MEIOC, Meiosis-specific coiled-coil domain-containing protein MEIOC, Homo sapiens

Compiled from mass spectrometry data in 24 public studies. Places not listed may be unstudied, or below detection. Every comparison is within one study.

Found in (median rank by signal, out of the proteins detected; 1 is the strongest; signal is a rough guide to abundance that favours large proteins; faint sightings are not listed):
Ishikawa cells | rank 2000 of 6800 (1 study)
testis | rank 2400 of 5700 (1 study)
D283 Med cells | rank 3400 of 9600 (1 study)
KBM-7 cells | rank 4700 of 7500 (1 study)
HAP1 cells | rank 5000 of 8300 (2 studies, 4100 to 5900)
HEK293 cells | rank 5300 of 9200 (3 studies, 4400 to 6200)
OVCAR-8 cells | rank 4600 of 6600 (1 study)
A549 cells | rank 5200 of 7600 (2 studies, 5000 to 5500)
MDA-MB-468 cells | rank 7600 of 11000 (1 study)

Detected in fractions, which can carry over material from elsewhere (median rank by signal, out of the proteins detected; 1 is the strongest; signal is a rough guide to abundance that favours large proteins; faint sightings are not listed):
H1299 cells, nuclear inclusions | rank 880 of 3300 (1 study)

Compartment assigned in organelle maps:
ribosome and protein complexes | A549 cells

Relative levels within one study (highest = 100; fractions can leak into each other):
HCC38 cells 100, HCC1143 cells 99, MDA-MB-157 cells 38, CAL-51 cells 30, down to T47D cells 22
SK-MEL-1 cells 100, G-361 cells 65, SK-MEL-3 cells 62, RPMI-7951 cells 52, down to SH-4 cells 18

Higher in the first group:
prostratin vs untreated [human U1 promonocytic cells latently infected with HIV-1]: 1.4x (n=3)
DON vs untreated [human U1 promonocytic cells latently infected with HIV-1]: 2x (n=3)
DON plus prostratin vs untreated [human U1 promonocytic cells latently infected with HIV-1]: 4.4x (n=3)

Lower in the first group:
erdafitinib-resistant vs parental [human JMSU1 bladder cancer cells]: 2.1x (n=3)

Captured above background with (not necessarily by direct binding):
RNA1.2 sense probe vs antisense probe [lncRNA RAP-MS pull-downs from human foreskin fibroblasts lytically infected with HCMV Toledo]: quantified only in RNA1.2 sense (n=2)
RNA4.9 sense probe vs antisense probe [lncRNA RAP-MS pull-downs from human foreskin fibroblasts lytically infected with HCMV Toledo]: quantified only in RNA4.9 sense (n=2)
TurboID-PARP7 pull-down vs parental cells without TurboID [streptavidin pull-downs of biotinylated proteins from human HAP1 cells]: 10x (n=3)
GFP-NRBP1 pull-down vs wild-type cells (no GFP), untreated [anti-GFP pull-downs from human HEK293 cells]: 3.1x (n=5, technical repeats)
GFP-NRBP1 pull-down vs wild-type cells (no GFP), both treated with 0.5 M sorbitol for 30 min [anti-GFP pull-downs from human HEK293 cells]: 3.1x (n=5, technical repeats)
HA-miniTurboID-DPP9 S730A pull-down vs cells without bait, both with thapsigargin [streptavidin pull-downs of biotinylated proteins from human HEK293 DPP9 knockout Flp-In T-REx cells]: quantified only in mTB-DPP9 S730A bait (n=2)
TurboID::SQSTM1 pull-down vs TurboID alone [streptavidin pull-downs of biotinylated proteins from human HEK-293T cells transduced with lentiviral constructs]: 8.5x (n=4)
PRICKLE3 miniTurboID vs miniTurboID alone [streptavidin pull-downs of biotinylated proteins from human HEK293 T-REx cells expressing miniTurboID-V5]: 3.4x (n=5)